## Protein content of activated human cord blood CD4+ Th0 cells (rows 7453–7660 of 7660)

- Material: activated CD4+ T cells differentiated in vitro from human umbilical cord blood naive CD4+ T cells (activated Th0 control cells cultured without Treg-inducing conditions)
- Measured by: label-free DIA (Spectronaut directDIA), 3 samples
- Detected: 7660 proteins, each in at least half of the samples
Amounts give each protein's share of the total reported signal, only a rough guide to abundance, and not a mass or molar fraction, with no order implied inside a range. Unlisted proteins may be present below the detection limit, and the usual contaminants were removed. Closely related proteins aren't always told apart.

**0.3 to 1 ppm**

| gene | name |
| --- | --- |
| ACBD6 | Acyl-CoA-binding domain-containing protein 6 |
| AHI1 | Jouberin |
| AIRIM | AFG2-interacting ribosome maturation factor |
| ANK3 | Ankyrin-3 |
| APC | Adenomatous polyposis coli protein |
| ARHGAP5 | Rho GTPase-activating protein 5 |
| ARL6 | ADP-ribosylation factor-like protein 6 |
| ATF3 | Cyclic AMP-dependent transcription factor ATF-3 |
| AURKC | Aurora kinase C |
| BBS4 | BBSome complex member BBS4 |
| BLOC1S5 | Biogenesis of lysosome-related organelles complex 1 subunit 5 |
| BMAL1 | Basic helix-loop-helix ARNT-like protein 1 |
| BRAP | BRCA1-associated protein |
| BSPRY | B box and SPRY domain-containing protein |
| C1orf50 | Uncharacterized protein C1orf50 |
| CA2 | Carbonic anhydrase 2 |
| CBFA2T2 | Protein CBFA2T2 |
| CBS | Cystathionine beta-synthase |
| CCNE2 | G1/S-specific cyclin-E2 |
| CEP162 | Centrosomal protein of 162 kDa |
| CFAP58 | Cilia- and flagella-associated protein 58 |
| CHD9 | Chromodomain-helicase-DNA-binding protein 9 |
| CLTCL1 | Clathrin heavy chain 2 |
| COL6A3 | Collagen alpha-3(VI) chain |
| COMMD6 | COMM domain-containing protein 6 |
| CTNNB1 | Catenin beta-1 |
| DMTN | Dematin |
| DOCK7 | Dedicator of cytokinesis protein 7 |
| DOP1B | Protein DOP1B |
| EEIG2 | EEIG family member 2 |
| EPN2 | Epsin-2 |
| ERC1 | ELKS/Rab6-interacting/CAST family member 1 |
| FARP2 | FERM, ARHGEF and pleckstrin domain-containing protein 2 |
| FBXO21 | F-box only protein 21 |
| FBXW4 | F-box/WD repeat-containing protein 4 |
| FSD1 | Fibronectin type III and SPRY domain-containing protein 1 |
| HLA-DRA | HLA class II histocompatibility antigen, DR alpha chain |
| HPS3 | BLOC-2 complex member HPS3 |
| IFT20 | Intraflagellar transport protein 20 homolog |
| IRF5 | Interferon regulatory factor 5 |
| ITGAV | Integrin alpha-V |
| KIF1B | Kinesin-like protein KIF1B |
| LIMK1 | LIM domain kinase 1 |
| LZTS1 | Leucine zipper putative tumor suppressor 1 |
| MAP1A | Microtubule-associated protein 1A |
| MAP7 | Ensconsin |
| MAPK6 | Mitogen-activated protein kinase 6 |
| MLX | Max-like protein X |
| MPND | MPN domain-containing protein |
| MSL3B | MSL complex subunit 3B |
| MT-CO3 | Cytochrome c oxidase subunit 3 |
| MTHFSD | Methenyltetrahydrofolate synthase domain-containing protein |
| MTMR9 | Myotubularin-related protein 9 |
| MTRR | Methionine synthase reductase |
| MYO9A | Unconventional myosin-IXa |
| NAIF1 | Nuclear apoptosis-inducing factor 1 |
| NAT1 | Arylamine N-acetyltransferase 1 |
| NBEAL1 | Neurobeachin-like protein 1 |
| NCKAP1 | Nck-associated protein 1 |
| NEFH | Neurofilament heavy polypeptide |
| NFKBIE | NF-kappa-B inhibitor epsilon |
| NR4A3 | Nuclear receptor subfamily 4 group A member 3 |
| NRIP1 | Nuclear receptor-interacting protein 1 |
| NTRK1 | High affinity nerve growth factor receptor |
| NUDT16 | U8 snoRNA-decapping enzyme |
| P2RY11 | P2Y purinoceptor 11 |
| PAK1 | Serine/threonine-protein kinase PAK 1 |
| PGM3 | Phosphoacetylglucosamine mutase |
| PHACTR2 | Phosphatase and actin regulator 2 |
| PKP2 | Plakophilin-2 |
| PLEKHA7 | Pleckstrin homology domain-containing family A member 7 |
| PPP1R11 | E3 ubiquitin-protein ligase PPP1R11 |
| PPP1R16A | Protein phosphatase 1 regulatory subunit 16A |
| PREX1 | Phosphatidylinositol 3,4,5-trisphosphate-dependent Rac exchanger 1 protein |
| PRKCG | Protein kinase C gamma type |
| PRMT7 | Protein arginine N-methyltransferase 7 |
| PTPRD | Receptor-type tyrosine-protein phosphatase delta |
| PUS7L | Pseudouridylate synthase PUS7L |
| PXN | Paxillin |
| R3HCC1L | Coiled-coil domain-containing protein R3HCC1L |
| RB1CC1 | RB1-inducible coiled-coil protein 1 |
| RUFY2 | RUN and FYVE domain-containing protein 2 |
| S100A9 | Protein S100-A9 |
| SCRN1 | Secernin-1 |
| SERF2 | Small EDRK-rich factor 2 |
| SESN2 | Sestrin-2 |
| SLC25A53 | Solute carrier family 25 member 53 |
| SMCR8 | Guanine nucleotide exchange protein SMCR8 |
| SNX33 | Sorting nexin-33 |
| SSH1 | Protein phosphatase Slingshot homolog 1 |
| STAG3 | Cohesin subunit SA-3 |
| STARD4 | StAR-related lipid transfer protein 4 |
| THBS2 | Thrombospondin-2 |
| THUMPD2 | U6 snRNA (guanine-N(2))-methyltransferase THUMPD2 |
| TLN2 | Talin-2 |
| TMEM102 | Transmembrane protein 102 |
| TNFAIP1 | BTB/POZ domain-containing adapter for CUL3-mediated RhoA degradation protein 2 |
| TPST1 | Protein-tyrosine sulfotransferase 1 |
| TRAV3 | T cell receptor alpha variable 3 |
| TRDMT1 | tRNA (cytosine(38)-C(5))-methyltransferase |
| TRIO | Triple functional domain protein |
| TTL | Tubulin--tyrosine ligase |
| TUT1 | Speckle targeted PIP5K1A-regulated poly(A) polymerase |
| UBE3B | Ubiquitin-protein ligase E3B |
| UEVLD | Ubiquitin-conjugating enzyme E2 variant 3 |
| ULK3 | Serine/threonine-protein kinase ULK3 |
| UPP1 | Uridine phosphorylase 1 |
| VHL | von Hippel-Lindau disease tumor suppressor |
| WDR13 | WD repeat-containing protein 13 |
| ZBTB32 | Zinc finger and BTB domain-containing protein 32 |
| ZFHX3 | Zinc finger homeobox protein 3 |
| ZNF236 | Zinc finger protein 236 |
| ZNF3 | Zinc finger protein 3 |
| ZNF410 | Zinc finger protein 410 |
| ZNF689 | Zinc finger protein 689 |
| ZNF746 | Zinc finger protein 746 |
| ZNF85 | Zinc finger protein 85 |

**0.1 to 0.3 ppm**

| gene | name |
| --- | --- |
| AAMDC | Mth938 domain-containing protein |
| ABL1 | Tyrosine-protein kinase ABL1 |
| ACTN2 | Alpha-actinin-2 |
| AKIRIN2 | Akirin-2 |
| AKTIP | AKT-interacting protein |
| AMMECR1 | Nuclear protein AMMECR1 |
| AMZ2 | Archaemetzincin-2 |
| APOBEC3H | DNA dC->dU-editing enzyme APOBEC-3H |
| ASXL1 | Polycomb group protein ASXL1 |
| CASP12 | Inactive caspase-12 |
| CCDC138 | Coiled-coil domain-containing protein 138 |
| CCL20 | C-C motif chemokine 20 |
| CDK16 | Cyclin-dependent kinase 16 |
| CEND1 | Cell cycle exit and neuronal differentiation protein 1 |
| CEP19 | Centrosomal protein of 19 kDa |
| CUEDC2 | CUE domain-containing protein 2 |
| CXCR3 | C-X-C chemokine receptor type 3 |
| DUSP4 | Dual specificity protein phosphatase 4 |
| EDRF1 | Erythroid differentiation-related factor 1 |
| ENOSF1 | Mitochondrial enolase superfamily member 1 |
| F5 | Coagulation factor V |
| FAM161A | Protein FAM161A |
| FAM83F | Protein FAM83F |
| FBF1 | Fas-binding factor 1 |
| FIG4 | Polyphosphoinositide phosphatase |
| GAN | Gigaxonin |
| GDPGP1 | GDP-D-glucose phosphorylase 1 |
| GGPS1 | Geranylgeranyl pyrophosphate synthase |
| HPS5 | BLOC-2 complex member HPS5 |
| IFI27L2 | Interferon alpha-inducible protein 27-like protein 2 |
| INA | Alpha-internexin |
| INPP5F | Phosphatidylinositide phosphatase SAC2 |
| KLHL20 | Kelch-like protein 20 |
| MIF4GD | MIF4G domain-containing protein |
| MLH3 | DNA mismatch repair protein Mlh3 |
| MMACHC | Cyanocobalamin reductase / alkylcobalamin dealkylase |
| MTSS1 | Protein MTSS 1 |
| MYBPC3 | Myosin-binding protein C, cardiac-type |
| MYO1E | Unconventional myosin-Ie |
| NINJ1 | Ninjurin-1 |
| NPHP4 | Nephrocystin-4 |
| NQO1 | NAD(P)H dehydrogenase [quinone] 1 |
| NUDT15 | Nucleotide triphosphate diphosphatase NUDT15 |
| PALLD | Palladin |
| PIK3CA | Phosphatidylinositol 4,5-bisphosphate 3-kinase catalytic subunit alpha isoform |
| PKN3 | Serine/threonine-protein kinase N3 |
| PLEKHA1 | Pleckstrin homology domain-containing family A member 1 |
| PLOD2 | Procollagen-lysine,2-oxoglutarate 5-dioxygenase 2 |
| PLXNA3 | Plexin-A3 |
| POLR3G | DNA-directed RNA polymerase III subunit RPC7 |
| POLR3GL | DNA-directed RNA polymerase III subunit RPC7-like |
| PTP4A1 | Protein tyrosine phosphatase type IVA 1 |
| PTPN18 | Tyrosine-protein phosphatase non-receptor type 18 |
| RAB20 | Ras-related protein Rab-20 |
| REEP2 | Receptor expression-enhancing protein 2 |
| RELCH | RAB11-binding protein RELCH |
| RHOB | Rho-related GTP-binding protein RhoB |
| ROBO1 | Roundabout homolog 1 |
| RTN2 | Reticulon-2 |
| S100A11 | Protein S100-A11 |
| SLC39A9 | Zinc transporter ZIP9 |
| TEX15 | Testis-expressed protein 15 |
| TRAF6 | TNF receptor-associated factor 6 |
| TRAF7 | E3 ubiquitin-protein ligase TRAF7 |
| TRMT10A | tRNA methyltransferase 10 homolog A |
| TTLL5 | Tubulin polyglutamylase TTLL5 |
| TUBD1 | Tubulin delta chain |
| TWF1 | Twinfilin-1 |
| VAV3 | Guanine nucleotide exchange factor VAV3 |
| VPS37B | Vacuolar protein sorting-associated protein 37B |
| ZBTB43 | Zinc finger and BTB domain-containing protein 43 |
| ZFAND5 | AN1-type zinc finger protein 5 |
| ZFPM1 | Zinc finger protein ZFPM1 |
| ZNF195 | Zinc finger protein 195 |
| ZNF76 | Zinc finger protein 76 |
| ZNF792 | Zinc finger protein 792 |

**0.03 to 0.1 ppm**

| gene name | name |
| --- | --- |
| DPEP2 | Dipeptidase 2 |
| FBXO30 | F-box only protein 30 |
| FN1 | Fibronectin |
| MAST4 | Microtubule-associated serine/threonine-protein kinase 4 |
| NPTX1 | Neuronal pentraxin-1 |
| NSMAF | Protein FAN |
| PHLDB3 | Pleckstrin homology-like domain family B member 3 |
| PTPN14 | Tyrosine-protein phosphatase non-receptor type 14 |
| REXO5 | RNA exonuclease 5 |
| RIPOR1 | Rho family-interacting cell polarization regulator 1 |
| SMYD2 | N-lysine methyltransferase SMYD2 |
| THBS1 | Thrombospondin-1 |
| TNKS2 | Poly [ADP-ribose] polymerase tankyrase-2 |
| TRAF3IP1 | TRAF3-interacting protein 1 |

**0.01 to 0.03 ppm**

| gene name | description |
| --- | --- |
| GTF2IRD1 | General transcription factor II-I repeat domain-containing protein 1 |